Title: Clec2l, C-type lectin domain family 2 member L, Mus musculus

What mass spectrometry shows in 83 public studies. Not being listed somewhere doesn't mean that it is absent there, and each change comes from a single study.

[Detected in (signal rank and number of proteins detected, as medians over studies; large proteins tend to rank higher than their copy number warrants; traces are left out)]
- Purkinje cells: rank 1300 of 2600 (1 study)
- thalamus: rank 2700 of 8800 (1 study)
- corpus callosum: rank 2100 of 5100 (2 studies, 1600 to 2500)
- retina: rank 3000 of 7700 (1 study)
- spinal cord: rank 2000 of 3500 (3 studies, 920 to 2200)
- cortex: rank 2700 of 5400 (2 studies, 2500 to 2900)
- cerebral cortex: rank 3100 of 6700 (6 studies, 2100 to 4200)
- hippocampal neurons: rank 3400 of 8000 (1 study)
- hippocampus: rank 2700 of 4900 (16 studies, middle half 2000 to 3100)
- dorsal root ganglion: rank 3600 of 8800 (2 studies, 3200 to 4000)
- sciatic nerve: rank 3200 of 6700 (4 studies, 2500 to 4600)
- brain: rank 3100 of 6100 (21 studies, middle half 2300 to 3800)
- ventral tegmental area: rank 2200 of 3200 (1 study)
- forebrain: rank 3800 of 7600 (1 study)
- prefrontal cortex: rank 3500 of 6200 (3 studies, 3100 to 4200)
- cortical neurons: rank 3900 of 7700 (2 studies, 2900 to 4900)
- cultured hippocampal neurons: rank 3000 of 4400 (1 study)
- primary neurons: rank 4400 of 9200 (1 study)
- hypothalamus: rank 3700 of 6300 (3 studies, 2300 to 4400)
- cerebellum: rank 3600 of 6000 (7 studies, 1300 to 3800)
- striatum: rank 4200 of 6500 (5 studies, 2500 to 4500)
- liver: rank 6900 of 11000 (1 study)

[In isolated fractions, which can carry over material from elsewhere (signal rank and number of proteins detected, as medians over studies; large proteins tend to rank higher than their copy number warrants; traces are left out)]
- brain, myelin: rank 400 of 1600 (1 study)
- brain and spinal cord, myelin: rank 1000 of 4400 (1 study)

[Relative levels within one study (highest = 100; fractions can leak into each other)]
- cerebellum 100, cerebral cortex 47, hippocampus 40
- brain 100, liver 28, kidney 19
- dorsal spinal cord 100, sciatic nerve 36, dorsal root ganglion 27

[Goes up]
- 4 weeks vs 1 week of age — brain of C57BL/6J mice — 2.1-fold (n=9)
- Nrf2 knockout vs wild type — hippocampus of mice — 2.1-fold (n=6)
- 14-week-old vs 4-week-old females — sciatic nerve of C57BL/6J mice — 1.8-fold (n=3)

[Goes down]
- type 2 diabetes (DMSO vehicle) vs healthy control — hippocampus of adult mice — 2.5-fold (n=4)
- spared nerve injury vs sham surgery, 14 days after — sciatic nerve of 4-week-old female mice — 1.6-fold (n=5)

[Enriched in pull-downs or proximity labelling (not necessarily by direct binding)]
- light irradiation (100 mA) vs no light — biotin-labeled proteins enriched from mouse cerebellum after in vivo photo-proximity labeling with GRID2 nanobody Nb381-DBF and labeling reagent 2 — quantified only in light 100 mA (n=2)
- light irradiation (50 mA) vs 0 mA — biotin-labeled proteins enriched from mouse cerebellum after in vivo photo-proximity labeling with GRID2 nanobody Nb381-DBF and labeling reagent 2 — quantified only in light 50 mA (n=2)
- light irradiation (100 mA) vs no light — biotin-labeled proteins enriched from mouse cerebellum after in vivo photo-proximity labeling with GRID2 nanobody Nb381-DBF and labeling reagent 3 (Hyd-PEG4-dBt) — 4.1-fold (n=2)
- Nb381-DBF (GRID2-targeted) vs MBF-COOH photosensitizer — biotin-labeled proteins enriched from mouse cerebellum after in vivo photo-proximity labeling with labeling reagent 2 — quantified only in Nb381-DBF (n=2)

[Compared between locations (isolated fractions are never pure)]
- isolated brain endothelial cells vs full brain tissue — Mus musculus — 16-fold lower (n=4)
- dorsal spinal cord vs dorsal root ganglia — Mus musculus — 3.8-fold higher (n=6)
- kidney vs brain — Mus musculus — 5.3-fold lower (n=2)
- liver vs brain — Mus musculus — 3.7-fold lower (n=2)

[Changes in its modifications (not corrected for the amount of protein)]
- S29 phosphorylation (P0C7M9): HBSS starvation (1 h) vs fed DMEM, in ULK1-re-expressing cells — ULK1/ULK2 double knockout mouse embryonic fibroblasts — 2.4-fold lower (n=5)
- S52 phosphorylation (P0C7M9): P301S (PS19) tauopathy model vs wild type — brain (anterior left hemisphere) of mice — 1.6-fold lower (n=4)